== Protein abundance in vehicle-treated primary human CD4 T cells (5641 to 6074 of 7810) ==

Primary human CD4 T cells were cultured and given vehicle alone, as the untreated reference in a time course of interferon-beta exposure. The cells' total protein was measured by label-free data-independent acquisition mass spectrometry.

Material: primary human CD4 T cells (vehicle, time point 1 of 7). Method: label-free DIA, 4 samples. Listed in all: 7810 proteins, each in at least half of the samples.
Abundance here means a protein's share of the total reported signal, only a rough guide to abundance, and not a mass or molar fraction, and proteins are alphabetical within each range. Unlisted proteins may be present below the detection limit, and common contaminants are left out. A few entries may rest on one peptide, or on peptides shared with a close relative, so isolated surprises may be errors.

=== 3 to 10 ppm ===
symbol	accession	description
AASDH	Q4L235	Beta-alanine-activating enzyme
ACBD5	Q5T8D3	Acyl-CoA-binding domain-containing protein 5
ACSM3	Q53FZ2	Acyl-coenzyme A synthetase ACSM3, mitochondrial
ADAM15	Q13444	Disintegrin and metalloproteinase domain-containing protein 15
ADNP2	Q6IQ32	Activity-dependent neuroprotector homeobox protein 2
AFF1	P51825	AF4/FMR2 family member 1
AIM2	O14862	Interferon-inducible protein AIM2
AKTIP	Q9H8T0	AKT-interacting protein
ALG11	Q2TAA5	GDP-Man:Man(3)GlcNAc(2)-PP-Dol alpha-1,2-mannosyltransferase
ALG6	Q9Y672	Dolichyl pyrophosphate Man9GlcNAc2 alpha-1,3-glucosyltransferase
ANAPC13	Q9BS18	Anaphase-promoting complex subunit 13
ANO10	Q9NW15	Anoctamin-10
ANTXR2	P58335	Anthrax toxin receptor 2
AP4E1	Q9UPM8	AP-4 complex subunit epsilon-1
AP4M1	O00189	AP-4 complex subunit mu-1
AP5B1	Q2VPB7	AP-5 complex subunit beta-1
AP5M1	Q9H0R1	AP-5 complex subunit mu-1
AP5S1	Q9NUS5	AP-5 complex subunit sigma-1
APOBEC3H	Q6NTF7	DNA dC->dU-editing enzyme APOBEC-3H
ARAP2	Q8WZ64	Arf-GAP with Rho-GAP domain, ANK repeat and PH domain-containing protein 2
ARHGAP19	Q14CB8	Rho GTPase-activating protein 19
ARHGAP5	Q13017	Rho GTPase-activating protein 5
ARK2N	Q96B23	Protein ARK2N
ARL4C	P56559	ADP-ribosylation factor-like protein 4C
ASPM	Q8IZT6	Abnormal spindle-like microcephaly-associated protein
ATAD2B	Q9ULI0	ATPase family AAA domain-containing protein 2B
ATF7	P17544	Cyclic AMP-dependent transcription factor ATF-7
AURKA	O14965	Aurora kinase A
AZI2	Q9H6S1	5-azacytidine-induced protein 2
BACH2	Q9BYV9	Transcription regulator protein BACH2
BCL2L11	O43521	Bcl-2-like protein 11
BCL2L12	Q9HB09	Bcl-2-like protein 12
BHLHE40	O14503	Class E basic helix-loop-helix protein 40
BLOC1S4	Q9NUP1	Biogenesis of lysosome-related organelles complex 1 subunit 4
BOLA3	Q53S33	BolA-like protein 3
BPNT2	Q9NX62	Golgi-resident adenosine 3',5'-bisphosphate 3'-phosphatase
BRMS1L	Q5PSV4	Breast cancer metastasis-suppressor 1-like protein
C7orf25	Q9BPX7	UPF0415 protein C7orf25
CAB39L	Q9H9S4	Calcium-binding protein 39-like
CASK	O14936	Peripheral plasma membrane protein CASK
CASP8AP2	Q9UKL3	CASP8-associated protein 2
CBX4	O00257	E3 SUMO-protein ligase CBX4
CBX6	O95503	Chromobox protein homolog 6
CBX8	Q9HC52	Chromobox protein homolog 8
CCDC102A	Q96A19	Coiled-coil domain-containing protein 102A
CCDC117	Q8IWD4	Coiled-coil domain-containing protein 117
CCDC174	Q6PII3	Coiled-coil domain-containing protein 174
CCDC186	Q7Z3E2	Coiled-coil domain-containing protein 186
CCDC59	Q9P031	Thyroid transcription factor 1-associated protein 26
CCDC86	Q9H6F5	Coiled-coil domain-containing protein 86
CCDC88C	Q9P219	Protein Daple
CD33	P20138	Myeloid cell surface antigen CD33
CD99L2	Q8TCZ2	CD99 antigen-like protein 2
CDC20	Q12834	Cell division cycle protein 20 homolog
CDC26	Q8NHZ8	Anaphase-promoting complex subunit CDC26
CDC37L1	Q7L3B6	Hsp90 co-chaperone Cdc37-like 1
CDC45	O75419	Cell division control protein 45 homolog
CDCA7	Q9BWT1	Cell division cycle-associated protein 7
CDK19	Q9BWU1	Cyclin-dependent kinase 19
CDKN2D	P55273	Cyclin-dependent kinase 4 inhibitor D
CEND1	Q8N111	Cell cycle exit and neuronal differentiation protein 1
CENPS	Q8N2Z9	Centromere protein S
CEP290	O15078	Centrosomal protein of 290 kDa
CEP44	Q9C0F1	Centrosomal protein of 44 kDa
CERS6	Q6ZMG9	Ceramide synthase 6
CFP	P27918	Properdin
CHCHD4	Q8N4Q1	Mitochondrial intermembrane space import and assembly protein 40
CHCHD6	Q9BRQ6	MICOS complex subunit MIC25
CHD1	O14646	Chromodomain-helicase-DNA-binding protein 1
CHSY1	Q86X52	Chondroitin sulfate synthase 1
CLIC3	O95833	Chloride intracellular channel protein 3
CLIC5	Q9NZA1	Chloride intracellular channel protein 5
CLN3	Q13286	Battenin
CLSTN3	Q9BQT9	Calsyntenin-3
CMSS1	Q9BQ75	Protein CMSS1
CNST	Q6PJW8	Consortin
CNTROB	Q8N137	Centrobin
COQ6	Q9Y2Z9	Ubiquinone biosynthesis monooxygenase COQ6, mitochondrial
CORO2A	Q92828	Coronin-2A
CPD	O75976	Carboxypeptidase D
CPQ	Q9Y646	Carboxypeptidase Q
CRTAP	O75718	Cartilage-associated protein
CTBS	Q01459	Di-N-acetylchitobiase
CTLA4	P16410	Cytotoxic T-lymphocyte protein 4
CTNNA2	P26232	Catenin alpha-2
CXCR4	P61073	C-X-C chemokine receptor type 4
CYREN	Q9BWK5	Cell cycle regulator of non-homologous end joining
DAG1	Q14118	Dystroglycan 1
DAGLB	Q8NCG7	Diacylglycerol lipase-beta
DCP1B	Q8IZD4	mRNA-decapping enzyme 1B
DENND10	Q8TCE6	DENN domain-containing protein 10
DENND11	A4D1U4	DENN domain-containing protein 11
DENND1A	Q8TEH3	DENN domain-containing protein 1A
DIS3L	Q8TF46	DIS3-like exonuclease 1
DLG3	Q92796	Disks large homolog 3
DNAH3	Q8TD57	Dynein axonemal heavy chain 3
DNAJB9	Q9UBS3	DnaJ homolog subfamily B member 9
DTL	Q9NZJ0	Denticleless protein homolog
DUSP22	Q9NRW4	Dual specificity protein phosphatase 22
DUSP3	P51452	Dual specificity protein phosphatase 3
EARS2	Q5JPH6	Nondiscriminating glutamyl-tRNA synthetase EARS2, mitochondrial
ECD	O95905	Protein ecdysoneless homolog
ECE1	P42892	Endothelin-converting enzyme 1
EHBP1	Q8NDI1	EH domain-binding protein 1
ELMOD2	Q8IZ81	ELMO domain-containing protein 2
ENG	P17813	Endoglin
ENOSF1	Q7L5Y1	Mitochondrial enolase superfamily member 1
EPSTI1	Q96J88	Epithelial-stromal interaction protein 1
ERAL1	O75616	GTPase Era, mitochondrial
ERCC4	Q92889	DNA repair endonuclease XPF
ERCC6	Q03468	DNA excision repair protein ERCC-6
ESCO2	Q56NI9	N-acetyltransferase ESCO2
ESS2	Q96DF8	Splicing factor ESS-2 homolog
ETV3	P41162	ETS translocation variant 3
EVI2A	P22794	Protein EVI2A
EXD2	Q9NVH0	Exonuclease 3'-5' domain-containing protein 2
FAM118B	Q9BPY3	Protein FAM118B
FAM76A	Q8TAV0	Protein FAM76A
FBP1	P09467	Fructose-1,6-bisphosphatase 1
FBXL19	Q6PCT2	F-box/LRR-repeat protein 19
FBXO28	Q9NVF7	F-box only protein 28
FBXO3	Q9UK99	F-box only protein 3
FBXO46	Q6PJ61	F-box only protein 46
FBXW11	Q9UKB1	F-box/WD repeat-containing protein 11
FCSK	Q8N0W3	L-fucose kinase
FDX2	Q6P4F2	Ferredoxin-2, mitochondrial
FKBPL	Q9UIM3	FK506-binding protein-like
FOXJ2	Q9P0K8	Forkhead box protein J2
FPGS	Q05932	Folylpolyglutamate synthase, mitochondrial
FRMD8	Q9BZ67	FERM domain-containing protein 8
G6PC3	Q9BUM1	Glucose-6-phosphatase 3
GALNT3	Q14435	Polypeptide N-acetylgalactosaminyltransferase 3
GALNT4	Q8N4A0	Polypeptide N-acetylgalactosaminyltransferase 4
GAN	Q9H2C0	Gigaxonin
GDAP1	Q8TB36	Ganglioside-induced differentiation-associated protein 1
GGACT	Q9BVM4	Gamma-glutamylaminecyclotransferase
GGNBP2	Q9H3C7	Gametogenetin-binding protein 2
GIGYF1	O75420	GRB10-interacting GYF protein 1
GLMP	Q8WWB7	Glycosylated lysosomal membrane protein
GNA12	Q03113	Guanine nucleotide-binding protein subunit alpha-12
GNPDA2	Q8TDQ7	Glucosamine-6-phosphate deaminase 2
GPAT4	Q86UL3	Glycerol-3-phosphate acyltransferase 4
GPBP1L1	Q9HC44	Vasculin-like protein 1
GPR107	Q5VW38	Protein GPR107
GPR183	P32249	G-protein coupled receptor 183
GPR68	Q15743	G-protein coupled receptor 68
GTF2H1	P32780	General transcription factor IIH subunit 1
GTF2H3	Q13889	General transcription factor IIH subunit 3
GTF2H5	Q6ZYL4	General transcription factor IIH subunit 5
GTPBP3	Q969Y2	5-taurinomethyluridine-[tRNA] synthase subunit GTPB3, mitochondrial
GUF1	Q8N442	Translation factor GUF1, mitochondrial
HAUS2	Q9NVX0	HAUS augmin-like complex subunit 2
HDGFL3	Q9Y3E1	Hepatoma-derived growth factor-related protein 3
HEMK2	Q9Y5N5	Methyltransferase HEMK2
HERC1	Q15751	Probable E3 ubiquitin-protein ligase HERC1
HERC2	O95714	E3 ubiquitin-protein ligase HERC2
HEXD	Q8WVB3	Hexosaminidase D
HEXIM1	O94992	Protein HEXIM1
HJURP	Q8NCD3	Holliday junction recognition protein
HLTF	Q14527	Helicase-like transcription factor
HMG20A	Q9NP66	High mobility group protein 20A
HMG20B	Q9P0W2	SWI/SNF-related matrix-associated actin-dependent regulator of chromatin subfamily E member 1-related
HMGN5	P82970	High mobility group nucleosome-binding domain-containing protein 5
HMMR	O75330	Hyaluronan mediated motility receptor
HSD17B11	Q8NBQ5	Estradiol 17-beta-dehydrogenase 11
HSDL1	Q3SXM5	Inactive hydroxysteroid dehydrogenase-like protein 1
IL1RAP	Q9NPH3	Interleukin-1 receptor accessory protein
IL21R	Q9HBE5	Interleukin-21 receptor
IL7R	P16871	Interleukin-7 receptor subunit alpha
INO80E	Q8NBZ0	INO80 complex subunit E
INTS6L	Q5JSJ4	Integrator complex subunit 6-like
IPO13	O94829	Importin-13
JADE2	Q9NQC1	E3 ubiquitin-protein ligase Jade-2
JMJD1C	Q15652	Probable JmjC domain-containing histone demethylation protein 2C
KATNB1	Q9BVA0	Katanin p80 WD40 repeat-containing subunit B1
KCMF1	Q9P0J7	E3 ubiquitin-protein ligase KCMF1
KCTD9	Q7L273	BTB/POZ domain-containing protein KCTD9
KDM8	Q8N371	Bifunctional peptidase and arginyl-hydroxylase JMJD5
KIF16B	Q96L93	Kinesin-like protein KIF16B
KIF18B	Q86Y91	Kinesin-like protein KIF18B
KIF1C	O43896	Kinesin-like protein KIF1C
KIF21A	Q7Z4S6	Kinesin-like protein KIF21A
KIF23	Q02241	Kinesin-like protein KIF23
KLF12	Q9Y4X4	Krueppel-like factor 12
KMT2B	Q9UMN6	Histone-lysine N-methyltransferase 2B
KPNA5	O15131	Importin subunit alpha-6
KPTN	Q9Y664	KICSTOR complex protein kaptin
KYAT1	Q16773	Kynurenine--oxoglutarate transaminase 1
LDLR	P01130	Low-density lipoprotein receptor
LENG9	Q96B70	Leukocyte receptor cluster member 9
LHPP	Q9H008	Phospholysine phosphohistidine inorganic pyrophosphate phosphatase
LIMK2	P53671	LIM domain kinase 2
LIN52	Q52LA3	Protein lin-52 homolog
LMBRD1	Q9NUN5	Lysosomal cobalamin transport escort protein LMBD1
LMBRD2	Q68DH5	G-protein coupled receptor-associated protein LMBRD2
LONP2	Q86WA8	Lon protease homolog 2, peroxisomal
LPCAT3	Q6P1A2	Lysophospholipid acyltransferase 5
LPIN1	Q14693	Phosphatidate phosphatase LPIN1
LRIF1	Q5T3J3	Ligand-dependent nuclear receptor-interacting factor 1
LRP10	Q7Z4F1	Low-density lipoprotein receptor-related protein 10
LRPAP1	P30533	Alpha-2-macroglobulin receptor-associated protein
LRRC8D	Q7L1W4	Volume-regulated anion channel subunit LRRC8D
LSG1	Q9H089	Large subunit GTPase 1 homolog
LYSMD3	Q7Z3D4	LysM and putative peptidoglycan-binding domain-containing protein 3
MAFF	Q9ULX9	Transcription factor MafF
MAN1B1	Q9UKM7	Endoplasmic reticulum mannosyl-oligosaccharide 1,2-alpha-mannosidase
MAN2A2	P49641	Alpha-mannosidase 2x
MAN2B2	Q9Y2E5	Epididymis-specific alpha-mannosidase
MAP3K2	Q9Y2U5	Mitogen-activated protein kinase kinase kinase 2
MAPK9	P45984	Mitogen-activated protein kinase 9
MASTL	Q96GX5	Serine/threonine-protein kinase greatwall
MBLAC1	A4D2B0	Metallo-beta-lactamase domain-containing protein 1
MBNL3	Q9NUK0	Muscleblind-like protein 3
MCEE	Q96PE7	Methylmalonyl-CoA epimerase, mitochondrial
MED19	A0JLT2	Mediator of RNA polymerase II transcription subunit 19
MED22	Q15528	Mediator of RNA polymerase II transcription subunit 22
MED26	O95402	Mediator of RNA polymerase II transcription subunit 26
MED7	O43513	Mediator of RNA polymerase II transcription subunit 7
MED8	Q96G25	Mediator of RNA polymerase II transcription subunit 8
METTL5	Q9NRN9	rRNA N(6)-adenosine-methyltransferase METTL5
MFGE8	Q08431	Lactadherin
MFN2	O95140	Mitofusin-2
MICAL2	O94851	[F-actin]-monooxygenase MICAL2
MINK1	Q8N4C8	Misshapen-like kinase 1
MINPP1	Q9UNW1	Multiple inositol polyphosphate phosphatase 1
MKLN1	Q9UL63	Muskelin
MLLT11	Q13015	Protein AF1q
MLLT3	P42568	Protein AF-9
MOCS2	O96007	Molybdopterin synthase catalytic subunit
MOSPD3	O75425	Motile sperm domain-containing protein 3
MRTFB	Q9ULH7	Myocardin-related transcription factor B
MT1E	P04732	Metallothionein-1E
MTFMT	Q96DP5	Methionyl-tRNA formyltransferase, mitochondrial
MTG1	Q9BT17	Mitochondrial ribosome-associated GTPase 1
MTMR3	Q13615	Phosphatidylinositol-3,5-bisphosphate 3-phosphatase MTMR3
MTNAP1	Q9BSJ5	Mitochondrial nucleoid-associated protein 1
MVK	Q03426	Mevalonate kinase
MX2	P20592	Interferon-induced GTP-binding protein Mx2
MYCN	P04198	N-myc proto-oncogene protein
N4BP2L2	Q92802	NEDD4-binding protein 2-like 2
NAA35	Q5VZE5	N-alpha-acetyltransferase 35, NatC auxiliary subunit
NCBP2AS2	Q69YL0	Protein NCBP2AS2
NCOR2	Q9Y618	Nuclear receptor corepressor 2
NDRG2	Q9UN36	Protein NDRG2
NEK1	Q96PY6	Serine/threonine-protein kinase Nek1
NIP7	Q9Y221	60S ribosome subunit biogenesis protein NIP7 homolog
NLRX1	Q86UT6	NLR family member X1
NOTCH1	P46531	Neurogenic locus notch homolog protein 1
NPAT	Q14207	Protein NPAT
NRGN	Q92686	Neurogranin
OSTM1	Q86WC4	Osteopetrosis-associated transmembrane protein 1
OTUD5	Q96G74	OTU domain-containing protein 5
P4HTM	Q9NXG6	Transmembrane prolyl 4-hydroxylase
PAK4	O96013	Serine/threonine-protein kinase PAK 4
PAM16	Q9Y3D7	Mitochondrial import inner membrane translocase subunit TIM16
PAN3	Q58A45	PAN2-PAN3 deadenylation complex subunit PAN3
PDF	Q9HBH1	Peptide deformylase, mitochondrial
PDHX	O00330	Pyruvate dehydrogenase protein X component, mitochondrial
PEX6	Q13608	Peroxisomal ATPase PEX6
PHC2	Q8IXK0	Polyhomeotic-like protein 2
PHF2	O75151	Lysine-specific demethylase PHF2
PIAS1	O75925	E3 SUMO-protein ligase PIAS1
PIAS4	Q8N2W9	E3 SUMO-protein ligase PIAS4
PIEZO1	Q92508	Piezo-type mechanosensitive ion channel component 1
PIGH	Q14442	Phosphatidylinositol N-acetylglucosaminyltransferase subunit H
PIGO	Q8TEQ8	GPI ethanolamine phosphate transferase 3, catalytic subunit
PIKFYVE	Q9Y2I7	1-phosphatidylinositol 3-phosphate 5-kinase
PISD	Q9UG56	Phosphatidylserine decarboxylase proenzyme, mitochondrial
PLCB3	Q01970	1-phosphatidylinositol 4,5-bisphosphate phosphodiesterase beta-3
PLCG2	P16885	1-phosphatidylinositol 4,5-bisphosphate phosphodiesterase gamma-2
PLEKHG3	A1L390	Pleckstrin homology domain-containing family G member 3
PLPP1	O14494	Phospholipid phosphatase 1
POLR3A	O14802	DNA-directed RNA polymerase III subunit RPC1
POP4	O95707	Ribonuclease P protein subunit p29
POTEKP	Q9BYX7	Putative beta-actin-like protein 3
PPP1R3D	O95685	Protein phosphatase 1 regulatory subunit 3D
PPTC7	Q8NI37	Protein phosphatase PTC7 homolog
PRAG1	Q86YV5	Inactive tyrosine-protein kinase PRAG1
PRMT7	Q9NVM4	Protein arginine N-methyltransferase 7
PROM1	O43490	Prominin-1
PROSER3	Q2NL68	Proline and serine-rich protein 3
PRR11	Q96HE9	Proline-rich protein 11
PSMC3IP	Q9P2W1	Homologous-pairing protein 2 homolog
PTCD2	Q8WV60	Pentatricopeptide repeat-containing protein 2, mitochondrial
PTGR2	Q8N8N7	Prostaglandin reductase 2
PTPN4	P29074	Tyrosine-protein phosphatase non-receptor type 4
PTRH1	Q86Y79	Peptidyl-tRNA hydrolase
PUS3	Q9BZE2	tRNA pseudouridine(38/39) synthase
QSOX2	Q6ZRP7	Sulfhydryl oxidase 2
RAB23	Q9ULC3	Ras-related protein Rab-23
RAB6C	Q9H0N0	Ras-related protein Rab-6C
RAD18	Q9NS91	E3 ubiquitin-protein ligase RAD18
RARS2	Q5T160	Probable arginine--tRNA ligase, mitochondrial
RASGRP1	O95267	RAS guanyl-releasing protein 1
RBBP8	Q99708	DNA endonuclease RBBP8
RBFA	Q8N0V3	Putative ribosome-binding factor A, mitochondrial
RBSN	Q9H1K0	Rabenosyn-5
RCCD1	A6NED2	RCC1 domain-containing protein 1
RCHY1	Q96PM5	RING finger and CHY zinc finger domain-containing protein 1
RELCH	Q9P260	RAB11-binding protein RELCH
RETREG1	Q9H6L5	Reticulophagy regulator 1
REXO1	Q8N1G1	RNA exonuclease 1 homolog
RGP1	Q92546	RAB6A-GEF complex partner protein 2
RGS19	P49795	Regulator of G-protein signaling 19
RHBDD2	Q6NTF9	Rhomboid domain-containing protein 2
RIPOR1	Q6ZS17	Rho family-interacting cell polarization regulator 1
RLF	Q13129	Zinc finger protein Rlf
RLN1	P04808	Prorelaxin H1
RNF146	Q9NTX7	E3 ubiquitin-protein ligase RNF146
RNF169	Q8NCN4	E3 ubiquitin-protein ligase RNF169
RPP25	Q9BUL9	Ribonuclease P protein subunit p25
RPP38	P78345	Ribonuclease P protein subunit p38
RPUSD2	Q8IZ73	Pseudouridylate synthase RPUSD2
RUSC1	Q9BVN2	AP-4 complex accessory subunit RUSC1
SCAF1	Q9H7N4	Splicing factor, arginine/serine-rich 19
SDHAF3	Q9NRP4	Succinate dehydrogenase assembly factor 3, mitochondrial
SEC14L2	O76054	SEC14-like protein 2
SELENOS	Q9BQE4	Selenoprotein S
SENP1	Q9P0U3	Sentrin-specific protease 1
SEPHS2	Q99611	Selenide, water dikinase 2
SERINC1	Q9NRX5	Serine incorporator 1
SERPINF1	P36955	Pigment epithelium-derived factor
SESN3	P58005	Sestrin-3
SETD2	Q9BYW2	Histone-lysine N-methyltransferase SETD2
SFMBT2	Q5VUG0	Scm-like with four MBT domains protein 2
SFT2D3	Q587I9	Vesicle transport protein SFT2C
SHARPIN	Q9H0F6	Sharpin
SHPRH	Q149N8	E3 ubiquitin-protein ligase SHPRH
SINHCAF	Q9NP50	SIN3-HDAC complex-associated factor
SIRT7	Q9NRC8	NAD-dependent protein deacetylase sirtuin-7
SLC27A1	Q6PCB7	Long-chain fatty acid transport protein 1
SLC30A1	Q9Y6M5	Proton-coupled zinc antiporter SLC30A1
SLC35A2	P78381	UDP-galactose translocator
SLC37A4	O43826	Glucose-6-phosphate exchanger SLC37A4
SLC38A10	Q9HBR0	Solute carrier family 38 member 10
SLC9A6	Q92581	Sodium/hydrogen exchanger 6
SMYD2	Q9NRG4	N-lysine methyltransferase SMYD2
SMYD5	Q6GMV2	Protein-lysine N-trimethyltransferase SMYD5
SNIP1	Q8TAD8	Smad nuclear-interacting protein 1
SNRNP48	Q6IEG0	U11/U12 small nuclear ribonucleoprotein 48 kDa protein
SOWAHD	A6NJG2	Ankyrin repeat domain-containing protein SOWAHD
SPECC1L	Q69YQ0	Cytospin-A
SPG7	Q9UQ90	Mitochondrial inner membrane m-AAA protease component paraplegin
SPINT2	O43291	Kunitz-type protease inhibitor 2
SREK1IP1	Q8N9Q2	Protein SREK1IP1
SRFBP1	Q8NEF9	Serum response factor-binding protein 1
SSH3	Q8TE77	Protein phosphatase Slingshot homolog 3
STK11IP	Q8N1F8	Serine/threonine-protein kinase 11-interacting protein
SUN1	O94901	SUN domain-containing protein 1
SUPT20H	Q8NEM7	Transcription factor SPT20 homolog
TANGO6	Q9C0B7	Transport and Golgi organization protein 6 homolog
TAOK1	Q7L7X3	Serine/threonine-protein kinase TAO1
TARS3	A2RTX5	Threonine--tRNA ligase 2, cytoplasmic
TBC1D24	Q9ULP9	TBC1 domain family member 24
TBC1D7	Q9P0N9	TBC1 domain family member 7
TCEA3	O75764	Transcription elongation factor A protein 3
TCEANC2	Q96MN5	Transcription elongation factor A N-terminal and central domain-containing protein 2
TERF1	P54274	Telomeric repeat-binding factor 1
TESC	Q96BS2	Calcineurin B homologous protein 3
TGFBR2	P37173	TGF-beta receptor type-2
TGFBRAP1	Q8WUH2	Transforming growth factor-beta receptor-associated protein 1
THAP4	Q8WY91	Peroxynitrite isomerase THAP4
THBS1	P07996	Thrombospondin-1
THNSL1	Q8IYQ7	Threonine synthase-like 1
THUMPD2	Q9BTF0	U6 snRNA (guanine-N(2))-methyltransferase THUMPD2
TIMM21	Q9BVV7	Mitochondrial import inner membrane translocase subunit Tim21
TIMMDC1	Q9NPL8	Complex I assembly factor TIMMDC1, mitochondrial
TIPIN	Q9BVW5	TIMELESS-interacting protein
TMEM102	Q8N9M5	Transmembrane protein 102
TMEM126B	Q8IUX1	Complex I assembly factor TMEM126B, mitochondrial
TMEM161B	Q8NDZ6	Transmembrane protein 161B
TMEM68	Q96MH6	DGAT1/2-independent enzyme synthesizing storage lipids
TMLHE	Q9NVH6	Trimethyllysine dioxygenase, mitochondrial
TNIP2	Q8NFZ5	TNFAIP3-interacting protein 2
TNK2	Q07912	Activated CDC42 kinase 1
TOPBP1	Q92547	DNA topoisomerase 2-binding protein 1
TOR3A	Q9H497	Torsin-3A
TP53BP2	Q13625	Apoptosis-stimulating of p53 protein 2
TRAF3	Q13114	TNF receptor-associated factor 3
TRAF6	Q9Y4K3	TNF receptor-associated factor 6
TRAV4	A0A0B4J268	T cell receptor alpha variable 4
TRAV8-3	A0A0A6YYJ7	T cell receptor alpha variable 8-3
TRERF1	Q96PN7	Transcriptional-regulating factor 1
TRIM13	O60858	E3 ubiquitin-protein ligase TRIM13
TRIOBP	Q9H2D6	TRIO and F-actin-binding protein
TRIP6	Q15654	Thyroid receptor-interacting protein 6
TRMT2B	Q96GJ1	tRNA (uracil-5-)-methyltransferase homolog B
TSC1	Q92574	Hamartin
TTC13	Q8NBP0	Tetratricopeptide repeat protein 13
TTK	P33981	Dual specificity protein kinase TTK
TTPAL	Q9BTX7	Alpha-tocopherol transfer protein-like
TYSND1	Q2T9J0	Peroxisomal leader peptide-processing protease
TYW1	Q9NV66	S-adenosyl-L-methionine-dependent tRNA 4-demethylwyosine synthase TYW1
UBE2J2	Q8N2K1	Ubiquitin-conjugating enzyme E2 J2
UNC119	Q13432	Protein unc-119 homolog A
UNG	P13051	Uracil-DNA glycosylase
USP32	Q8NFA0	Ubiquitin carboxyl-terminal hydrolase 32
USP9Y	O00507	Ubiquitin carboxyl-terminal hydrolase 9Y
UTY	O14607	Histone demethylase UTY
VAV2	P52735	Guanine nucleotide exchange factor VAV2
VPS13B	Q7Z7G8	Intermembrane lipid transfer protein VPS13B
VPS13D	Q5THJ4	Intermembrane lipid transfer protein VPS13D
VPS37A	Q8NEZ2	Vacuolar protein sorting-associated protein 37A
VPS50	Q96JG6	Syndetin
VRK2	Q86Y07	Serine/threonine-protein kinase VRK2
VSIR	Q9H7M9	V-type immunoglobulin domain-containing suppressor of T-cell activation
VWA5A	O00534	von Willebrand factor A domain-containing protein 5A
WASHC2C	Q9Y4E1	WASH complex subunit 2C
WDR13	Q9H1Z4	WD repeat-containing protein 13
WDR45	Q9Y484	WD repeat domain phosphoinositide-interacting protein 4
WDR83	Q9BRX9	WD repeat domain-containing protein 83
WIPI1	Q5MNZ9	WD repeat domain phosphoinositide-interacting protein 1
WRAP73	Q9P2S5	WD repeat-containing protein WRAP73
WRN	Q14191	Bifunctional 3'-5' exonuclease/ATP-dependent helicase WRN
XRCC3	O43542	DNA repair protein XRCC3
YIF1B	Q5BJH7	Protein YIF1B
YIPF6	Q96EC8	Protein YIPF6
ZBTB1	Q9Y2K1	Zinc finger and BTB domain-containing protein 1
ZBTB7A	O95365	Zinc finger and BTB domain-containing protein 7A
ZCCHC17	Q9NP64	Zinc finger CCHC domain-containing protein 17
ZDHHC3	Q9NYG2	Palmitoyltransferase ZDHHC3
ZDHHC5	Q9C0B5	Palmitoyltransferase ZDHHC5
ZFP91	Q96JP5	E3 ubiquitin-protein ligase ZFP91
ZHX3	Q9H4I2	Zinc fingers and homeoboxes protein 3
ZMYM2	Q9UBW7	Zinc finger MYM-type protein 2
ZNF101	Q8IZC7	Zinc finger protein 101
ZNF146	Q15072	Zinc finger protein OZF
ZNF148	Q9UQR1	Zinc finger protein 148
ZNF511	Q8NB15	Zinc finger protein 511
ZNF526	Q8TF50	Zinc finger protein 526
ZNF688	P0C7X2	Zinc finger protein 688
ZNF708	P17019	Zinc finger protein 708
ZNF791	Q3KP31	Zinc finger protein 791
ZNHIT1	O43257	Zinc finger HIT domain-containing protein 1